SHexCer 18:1;O2/25:1;O

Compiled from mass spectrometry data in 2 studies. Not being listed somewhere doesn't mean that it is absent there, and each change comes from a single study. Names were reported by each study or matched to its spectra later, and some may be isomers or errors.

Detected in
* hippocampus (Homo sapiens); 1 study
* cerebrum (Mus musculus); 1 study

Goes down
* sulfatide deficiency vs control, in cerebrum of adult CST fl/fl mice: 2.5× (n=6)
* sulfatide deficiency vs control, both Trem2 knockout, in cerebrum of adult CST fl/fl mice: 3.2× (n=4)